# WASL Actin nucleation-promoting factor WASL, Homo sapiens (entries 1 to 283 of 566)

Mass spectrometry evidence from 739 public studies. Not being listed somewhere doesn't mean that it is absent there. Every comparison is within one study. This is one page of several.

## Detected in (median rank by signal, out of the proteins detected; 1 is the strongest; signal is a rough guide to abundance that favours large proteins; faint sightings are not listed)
metastatic pancreatic ductal adenocarcinoma tumor [no. 360 of 7000 (1 study)]
sensorimotor cortex [no. 600 of 3200 (1 study)]
middle temporal gyrus [no. 620 of 3200 (1 study)]
DAOY cells [no. 940 of 5900 (2 studies, 870 to 1000)]
hippocampus [no. 790 of 4100 (4 studies, 710 to 1300)]
glomeruli [no. 890 of 3800 (2 studies, 880 to 900)]
frontal cortex [no. 980 of 3700 (5 studies, 230 to 2000)]
dorsolateral prefrontal cortex [no. 900 of 2800 (1 study)]
keratinocytes [no. 1100 of 4000 (2 studies, 920 to 1200)]
aortic smooth muscle cells [no. 1200 of 5300 (1 study)]
glomerulus [no. 780 of 1800 (4 studies, 500 to 2600)]
prefrontal cortex [no. 1300 of 5100 (2 studies, 760 to 1900)]
CA1 region of hippocampus [no. 1300 of 5300 (1 study)]
kidney tubules [no. 1300 of 5000 (1 study)]
OVSAHO cells [no. 1300 of 5000 (1 study)]
H441 cells [no. 1700 of 7600 (3 studies, 990 to 3600)]
fibroblasts (Homo sapiens with human cytomegalovirus) [no. 1600 of 6600 (1 study)]
midbrain organoids [no. 1600 of 6300 (1 study)]
medulloblastoma tumor [no. 1800 of 8300 (1 study)]
urothelial cells (Homo sapiens with BK polyomavirus) [no. 1700 of 7500 (1 study)]
mammary epithelial and breast cancer cell lines [no. 1300 of 4300 (1 study)]
entorhinal cortex [no. 1400 of 4800 (1 study)]
pancreatic tumor [no. 1900 of 8200 (2 studies, 1600 to 2200)]
HFFF-TERT fibroblasts (Homo sapiens with human cytomegalovirus) [no. 1600 of 5800 (1 study)]
SNU-423 cells [no. 1700 of 6600 (1 study)]
choroid plexus organoids [no. 1700 of 6300 (1 study)]
urothelial cells [no. 1800 of 7500 (1 study)]
motor cortex [no. 1200 of 3000 (1 study)]
SK-BR-3 cells [no. 1600 of 5600 (3 studies, 560 to 1700)]
MNT-1 cells [no. 1600 of 5800 (2 studies, 1200 to 2100)]
cerebral cortex [no. 1600 of 5500 (5 studies, 960 to 2200)]
perirhinal cortex [no. 1500 of 4900 (1 study)]
ovary [no. 1300 of 3600 (2 studies, 1100 to 1500)]
glioblastoma tumor [no. 1200 of 3100 (1 study)]
dentate gyrus [no. 1500 of 4900 (1 study)]
hippocampal graft (Homo sapiens with Mus musculus) [no. 1900 of 7600 (1 study)]
MD55A3 cells [no. 1900 of 7700 (1 study)]
LGG275 astrocytoma cells [no. 1600 of 5300 (1 study)]
colon goblet cells [no. 1800 of 6800 (1 study)]
iPSC-derived dopaminergic neurons [no. 2100 of 8800 (1 study)]
skin organoid epidermis [no. 1900 of 7100 (1 study)]
premotor cortex [no. 1400 of 3700 (1 study)]
IGROV1 cells [no. 1600 of 5200 (1 study)]
epithelial cells [no. 1200 of 2900 (1 study)]
medulloblastoma [no. 2000 of 7700 (2 studies, 1800 to 2100)]
SCaBER cells [no. 1700 of 5400 (1 study)]
pancreatic cancer cell lines [no. 1400 of 3500 (1 study)]
CaOV3 cells [no. 1700 of 5000 (1 study)]
nasal mucosa [no. 1500 of 4000 (1 study)]
temporal cortex [no. 1600 of 4800 (2 studies, 1500 to 1800)]
mesenchymal stem cells [no. 2000 of 6900 (2 studies, 1900 to 2100)]
cartilage chondrocytes [no. 1300 of 3100 (1 study)]
MRC-5 cells (Homo sapiens with Simian adenovirus Y25 with Severe acute respiratory syndrome coronavirus 2) [no. 1800 of 5900 (1 study)]
HAP1 cells [no. 2000 of 7100 (10 studies, middle half 1800 to 2400)]
brain [no. 1600 of 4700 (5 studies, 860 to 2400)]
SW1463 cells [no. 2200 of 8600 (1 study)]
KURAMOCHI cells [no. 1700 of 5100 (1 study)]
1321N1 cells [no. 2500 of 11000 (1 study)]
HCCLM3 cells [no. 1900 of 5800 (1 study)]
PSN1 cells [no. 2300 of 8900 (1 study)]
COR-L24 cells [no. 2300 of 8500 (1 study)]
SH-SY5Y cells [no. 2100 of 7500 (13 studies, middle half 1800 to 2700)]
A-498 cells [no. 1800 of 5300 (2 studies)]
trophectoderm-like cells [no. 2300 of 8600 (1 study)]
451Lu cells [no. 1600 of 4000 (1 study)]
AC16 cells (Homo sapiens with Severe acute respiratory syndrome coronavirus 2) [no. 1700 of 4400 (1 study)]
BJ-5ta cells [no. 2000 of 6400 (1 study)]
luminal progenitor cells [no. 1900 of 5800 (1 study)]
low-grade serous ovarian carcinoma cell lines [no. 1900 of 5500 (1 study)]
prostate cancer cells [no. 2500 of 9600 (1 study)]
SK-MEL-239 cells [no. 1700 of 4700 (1 study)]
intestine [no. 1200 of 2200 (1 study)]
SaOS-2 cells [no. 1900 of 5400 (2 studies, 1600 to 2200)]
bronchial epithelial cells (Homo sapiens with Severe acute respiratory syndrome coronavirus 2) [no. 1900 of 5400 (1 study)]
exocrine pancreas [no. 1900 of 5800 (2 studies, 1600 to 2200)]
GAMG cells [no. 2100 of 7000 (2 studies, 1800 to 2400)]
LX-2 cells [no. 2200 of 7300 (2 studies, 2000 to 2300)]
SK-N-SH cells (Homo sapiens with Severe acute respiratory syndrome coronavirus 2) [no. 1700 of 4600 (1 study)]
pancreas [no. 1900 of 5400 (4 studies, 1000 to 2800)]
bronchial epithelial cells (Homo sapiens with Severe acute respiratory syndrome-related coronavirus) [no. 1900 of 5400 (1 study)]
pancreatic islets [no. 1800 of 4700 (3 studies, 1700 to 2300)]
NCI-H23 cells [no. 2000 of 6100 (2 studies, 1800 to 2200)]
SNU-C5 cells (Homo sapiens with Escherichia coli) [no. 2500 of 9100 (1 study)]
meninges [no. 1400 of 3100 (1 study)]
LS1034 cells [no. 2300 of 7900 (1 study)]
lentoid bodies [no. 2400 of 8700 (1 study)]
iPSC-derived neuronal cells [no. 2300 of 7600 (1 study)]
A549 cells (Homo sapiens with Simian adenovirus Y25 with Severe acute respiratory syndrome coronavirus 2) [no. 2100 of 6400 (1 study)]
stratum corneum [no. 1600 of 3500 (1 study)]
PNT1A cells [no. 1900 of 5300 (1 study)]
substantia nigra [no. 1900 of 5000 (2 studies, 1800 to 1900)]
skin fibroblasts [no. 1700 of 4100 (7 studies, 1200 to 2100)]
Purkinje cells [no. 1500 of 3400 (1 study)]
MEL202 R625G-DEG cells [no. 2400 of 7900 (1 study)]
endothelial colony forming cells [no. 2400 of 8300 (1 study)]
dermal fibroblasts [no. 2000 of 5700 (7 studies, 1100 to 2900)]
U-87 MG cells [no. 2300 of 7400 (3 studies, 1500 to 3200)]
induced neurons [no. 2300 of 7600 (3 studies, 2000 to 2400)]
T24 cells [no. 2400 of 7700 (2 studies, 2000 to 2800)]
urine [no. 1300 of 2300 (2 studies)]
RERF-LC-KJ cells [no. 1500 of 3300 (1 study)]
hESC-derived organoids [no. 2300 of 7200 (1 study)]
HFF-1 cells [no. 2000 of 5400 (3 studies, 1700 to 2600)]
glioblastoma cells [no. 2300 of 6800 (4 studies, 1500 to 3500)]
LS180 cells [no. 2900 of 11000 (1 study)]
VCaP cells [no. 2200 of 6300 (2 studies, 1800 to 2600)]
HFFF2 cells (Homo sapiens with Human betaherpesvirus 5) [no. 2300 of 6800 (1 study)]
neural stem cells [no. 2500 of 8400 (2 studies, 2400 to 2700)]
NLF cells [no. 1700 of 3600 (1 study)]
cervical squamous cell carcinoma cells [no. 2200 of 6300 (1 study)]
glioma stem cells [no. 2600 of 8500 (2 studies, 1600 to 3500)]
SNU-C5 cells [no. 2500 of 8000 (1 study)]
Huh1 cells [no. 2100 of 5900 (2 studies, 2000 to 2300)]
ACHN cells [no. 1600 of 3400 (1 study)]
intestinal epithelial cell monolayers [no. 2100 of 5500 (1 study)]
SK-N-BE(2) cells [no. 2300 of 6600 (2 studies, 1600 to 2900)]
UPMM2 cells [no. 1500 of 3000 (1 study)]
renal proximal tubular epithelial cells [no. 2500 of 7500 (1 study)]
Panc 10.05 cells [no. 2100 of 5500 (1 study)]
UPMM3 cells [no. 1600 of 3200 (1 study)]
liver endothelial cells [no. 2600 of 8400 (1 study)]
synovial fibroblasts [no. 1800 of 4100 (2 studies, 1400 to 2200)]
lung adenocarcinoma cells [no. 2400 of 7100 (2 studies, 2000 to 2800)]
ABC-1 cells [no. 1600 of 3300 (1 study)]
HK-2 cells (Homo sapiens with Severe acute respiratory syndrome coronavirus 2) [no. 1900 of 4300 (1 study)]
cardiac endothelial cells [no. 2600 of 8400 (1 study)]
KM12 cells [no. 2100 of 5500 (2 studies, 1500 to 2700)]
adrenal gland [no. 2400 of 6900 (2 studies, 2200 to 2500)]
lung endothelial cells [no. 2600 of 8500 (1 study)]
Huh7 cells (Homo sapiens with SARS coronavirus) [no. 2300 of 6500 (1 study)]
HFF-1 cells (Homo sapiens with Monkeypox virus) [no. 1600 of 3000 (1 study)]
renal proximal tubular epithelial cells (Homo sapiens with BK polyomavirus) [no. 2500 of 7500 (1 study)]
RD cells [no. 2500 of 7700 (2 studies, 2200 to 2900)]
bronchial epithelial cells [no. 2100 of 5500 (1 study)]
tear fluid [no. 1600 of 3100 (2 studies, 1400 to 1800)]
aortic endothelial cells [no. 2700 of 8600 (1 study)]
AsPC-1 cells [no. 2100 of 5300 (2 studies, 1600 to 2700)]
HPAC cells [no. 2300 of 6100 (1 study)]
white matter [no. 1700 of 3600 (3 studies, 1700 to 2200)]
esophagus [no. 2200 of 5900 (2 studies, 1600 to 2800)]
SK-MEL-2 cells [no. 2400 of 6600 (1 study)]
A2780 cells [no. 2500 of 7300 (3 studies, 2000 to 2500)]
MCF7 and T47D cells [no. 2500 of 7400 (1 study)]
paraganglioma [no. 1700 of 3500 (1 study)]
umbilical vein endothelial cells [no. 2200 of 5900 (3 studies, 1700 to 3300)]
temporal lobe [no. 1800 of 3800 (1 study)]
SK-MEL-28 cells [no. 3100 of 11000 (1 study)]
OMM2.5 cells [no. 1700 of 3400 (1 study)]
jejunal enterocytes [no. 2300 of 6200 (1 study)]
lung tumor [no. 2400 of 6600 (3 studies, 120 to 2600)]
fibroblasts [no. 2400 of 6800 (5 studies, 1700 to 4000)]
TT cells [no. 2700 of 8100 (1 study)]
carotid atherosclerotic plaque [no. 2000 of 4400 (1 study)]
telencephalic organoids [no. 2300 of 5900 (1 study)]
testis [no. 2200 of 5700 (1 study)]
placenta barrier model [no. 2500 of 7000 (1 study)]
iPSC-derived midbrain dopaminergic neurons [no. 2400 of 6800 (2 studies, 2400 to 2500)]
BEAS-2B cells [no. 2100 of 5100 (2 studies, 1700 to 2500)]
HCA2 fibroblasts [no. 1300 of 2000 (1 study)]
MDA-MB-231 cells [no. 2200 of 5700 (21 studies, middle half 1900 to 2900)]
liver spheroids [no. 2300 of 5900 (1 study)]
kidney endothelial cells [no. 2700 of 8500 (1 study)]
iPSC-derived neural cells [no. 2700 of 8300 (1 study)]
HUVEC-CS cells [no. 2300 of 5900 (1 study)]
mitral valve [no. 1600 of 3000 (1 study)]
MRC-5 cells [no. 2100 of 4700 (2 studies, 1800 to 2300)]
RCC4 cells [no. 2400 of 6300 (1 study)]
brain endothelial cells [no. 2800 of 8500 (1 study)]
HFFF-TERT fibroblasts [no. 2500 of 6900 (2 studies, 2100 to 2900)]
SW1990 cells [no. 2500 of 7000 (1 study)]
hepatocyte-like cells [no. 1700 of 3300 (1 study)]
Ishikawa cells [no. 2500 of 6800 (1 study)]
EA.hy926 cells [no. 2700 of 7900 (2 studies, 2500 to 2900)]
jejunal mucosa [no. 2400 of 6400 (1 study)]
iPSC-derived neurons [no. 2500 of 6800 (6 studies, 2000 to 4600)]
HFFF-TERT fibroblasts (Homo sapiens with Vaccinia virus) [no. 2500 of 6900 (2 studies, 2200 to 2900)]
blood outgrowth endothelial cells [no. 2800 of 8300 (1 study)]
brainstem organoids [no. 1700 of 3000 (1 study)]
infrarenal aorta [no. 1500 of 2300 (1 study)]
UMRC-2 cells [no. 1500 of 2400 (1 study)]
pancreatic neuroendocrine neoplasm [no. 2600 of 7000 (1 study)]
RKO cells [no. 2400 of 5900 (7 studies, 1500 to 3500)]
ES-2 cells [no. 2100 of 4800 (1 study)]
breast tumor [no. 2100 of 4600 (5 studies, 1600 to 2900)]
MDA-MB-468 cells [no. 2400 of 6200 (4 studies, 2200 to 3900)]
neural progenitor cells [no. 2600 of 7300 (3 studies, 2100 to 2900)]
skin [no. 2000 of 4100 (4 studies, 1700 to 2300)]
BeWo b30 cells [no. 2000 of 4000 (1 study)]
coronary artery endothelial cells [no. 2100 of 4800 (2 studies, 1600 to 2700)]
cancer cell lines [no. 2600 of 6900 (2 studies, 1700 to 3500)]
melanoma [no. 2600 of 7300 (3 studies, 1100 to 2700)]
dental pulp stem cells [no. 2000 of 4400 (1 study)]
WM239A cells [no. 2600 of 7200 (1 study)]
bone marrow mesenchymal stromal cells [no. 2200 of 4800 (2 studies, 1800 to 2500)]
parietal cortex [no. 1900 of 3700 (1 study)]
cultured adipocytes [no. 2400 of 6000 (1 study)]
NCI-H2030 cells [no. 2300 of 5600 (2 studies, 2000 to 2700)]
hepatocyte spheroids [no. 1800 of 3200 (1 study)]
patient-derived tumoroids [no. 2500 of 6600 (1 study)]
ReN-derived astrocytes [no. 1500 of 2300 (1 study)]
HFFF2 cells [no. 2600 of 6700 (1 study)]
hepatic progenitor cells [no. 1800 of 3400 (1 study)]
kidney tubular epithelial cells [no. 3000 of 9200 (1 study)]
colon organoids [no. 2700 of 7500 (1 study)]
H1299 cells [no. 2700 of 7300 (3 studies, 2500 to 2700)]
Huh7 cells (Homo sapiens with MERS coronavirus) [no. 2600 of 6900 (1 study)]
patient-derived glioblastoma cells [no. 2000 of 4100 (1 study)]
valve interstitial cells [no. 2800 of 7600 (1 study)]
brain organoids (Homo sapiens with Oropouche virus) [no. 2300 of 5200 (1 study)]
medulla oblongata [no. 1700 of 2900 (1 study)]
NCI-H292 cells [no. 2400 of 6000 (1 study)]
pericytes [no. 2600 of 6500 (1 study)]
occipital cortex [no. 2000 of 3800 (1 study)]
prostate cancer organoids [no. 2700 of 7100 (1 study)]
pancreatic stroma [no. 2300 of 5300 (1 study)]
HUVEC [no. 2800 of 7500 (4 studies, 2500 to 3400)]
kidney [no. 2000 of 3900 (5 studies, 1400 to 3400)]
Caki-2 cells [no. 1800 of 3300 (1 study)]
mesangial cells [no. 2600 of 6800 (1 study)]
iPSC-derived astrocytes [no. 2600 of 6800 (4 studies, 1900 to 3300)]
A431 cells [no. 2900 of 7900 (3 studies, 2500 to 4000)]
pericytes (Homo sapiens with Severe acute respiratory syndrome coronavirus 2) [no. 2600 of 6500 (1 study)]
Caki-1 cells [no. 1900 of 3400 (1 study)]
BJ fibroblasts [no. 1600 of 2500 (1 study)]
HEK293 cells [no. 2700 of 7000 (33 studies, middle half 2400 to 3400)]
MCF-7 cells [no. 2600 of 6400 (20 studies, middle half 2200 to 3100)]
A549 cells [no. 2700 of 6700 (22 studies, middle half 2500 to 2800)]
kidney tubulointerstitium [no. 2700 of 6800 (1 study)]
A549-ACE2 cells (Homo sapiens with Severe acute respiratory syndrome-related coronavirus) [no. 2500 of 5700 (1 study)]
SK-N-SH cells (Homo sapiens with West Nile virus) [no. 1800 of 3200 (1 study)]
PC-3 cells [no. 2800 of 7500 (5 studies, 1700 to 3800)]
BT-549 cells [no. 2700 of 7000 (3 studies, 2700 to 2900)]
TIG-3 cells [no. 2700 of 6700 (1 study)]
colon mucosa [no. 2100 of 4200 (1 study)]
ovarian carcinoma [no. 2200 of 4400 (1 study)]
tumor [no. 2600 of 6200 (1 study)]
SK-N-SH cells [no. 1900 of 3300 (1 study)]
K029A cells [no. 2700 of 6600 (1 study)]
HEK293T cells [no. 2700 of 6700 (22 studies, middle half 2400 to 3300)]
kidney cortex [no. 2200 of 4600 (2 studies, 2000 to 2500)]
cerebral organoids [no. 2700 of 6500 (6 studies, 1500 to 4400)]
melanoma tumor [no. 1700 of 2700 (1 study)]
KM12SM cells [no. 2700 of 6700 (1 study)]
A375 cells [no. 2600 of 6200 (10 studies, middle half 2100 to 2800)]
iPSC-derived cardiomyocytes [no. 2700 of 6400 (4 studies, 2000 to 3100)]
synovial membrane [no. 2800 of 7000 (1 study)]
SK-OV-3 cells [no. 2200 of 4400 (2 studies, 2100 to 2300)]
intestinal organoid monolayers (Homo sapiens with microbial community) [no. 2700 of 6300 (1 study)]
22Rv1 cells [no. 2500 of 5600 (6 studies, 1100 to 3500)]
QBI-293 cells [no. 2800 of 7000 (1 study)]
Caco-2 cells [no. 2400 of 5200 (5 studies, 1700 to 3200)]
organotypic epidermis [no. 2700 of 6700 (1 study)]
A549 cells (Homo sapiens with Influenza A virus) [no. 2800 of 7100 (4 studies, 2600 to 4600)]
RPTEC/TERT1 cells [no. 1900 of 3300 (2 studies, 1700 to 2100)]
pericytes (Homo sapiens with Human immunodeficiency virus 1 with Severe acute respiratory syndrome coronavirus 2) [no. 2700 of 6500 (1 study)]
HT-1080 cells [no. 3100 of 8200 (3 studies, 2600 to 5200)]
iPSC-derived astrocytes (Homo sapiens with JC polyomavirus) [no. 2900 of 7600 (1 study)]
KM12L4a cells [no. 2500 of 5600 (1 study)]
cancer-associated fibroblasts [no. 2800 of 6700 (2 studies, 1800 to 3700)]
femoral artery [no. 2000 of 3600 (1 study)]
LUHMES cells [no. 2300 of 4700 (2 studies, 1900 to 2800)]
GSC456 glioblastoma stem cells [no. 2900 of 7000 (1 study)]
prostate [no. 2300 of 4700 (2 studies, 1500 to 3200)]
epidermis of skin equivalent [no. 2100 of 3700 (1 study)]
U2OS cells [no. 2900 of 7000 (10 studies, middle half 2400 to 3200)]
SW480 cells [no. 2800 of 6700 (6 studies, 1800 to 3700)]
LPS141 cells [no. 2800 of 6600 (1 study)]
BT-474 cells [no. 2600 of 5800 (4 studies, 2200 to 3200)]
embryoid bodies [no. 2900 of 7200 (1 study)]
skin tumor [no. 2800 of 6500 (1 study)]
cerebellum [no. 2000 of 3500 (2 studies, 1900 to 2200)]
colorectal adenoma [no. 2500 of 5200 (2 studies, 2100 to 2900)]
pancreatic cancer cells [no. 2900 of 7000 (2 studies, 2500 to 3300)]
exocrine pancreas parenchyma [no. 2700 of 5900 (1 study)]
germinal vesicle oocytes [no. 2700 of 6000 (1 study)]
nasal epithelium ALI culture (Homo sapiens with Severe acute respiratory syndrome coronavirus 2) [no. 2300 of 4300 (1 study)]
SK-N-SH cells (Homo sapiens with Japanese encephalitis virus) [no. 2000 of 3200 (1 study)]
Hs 578T cells [no. 2600 of 5600 (2 studies, 1500 to 3800)]
Calu-3 cells (Homo sapiens with Severe acute respiratory syndrome coronavirus 2) [no. 3000 of 7400 (4 studies, 2200 to 3800)]
proximal tubular epithelial cells [no. 2800 of 6400 (1 study)]
Huh7 cells [no. 3000 of 7400 (9 studies, middle half 2400 to 3300)]
A549 cells (Homo sapiens with Severe acute respiratory syndrome coronavirus 2) [no. 2400 of 4500 (3 studies, 2000 to 2900)]
Calu-3 cells [no. 3000 of 7400 (2 studies, 2200 to 3900)]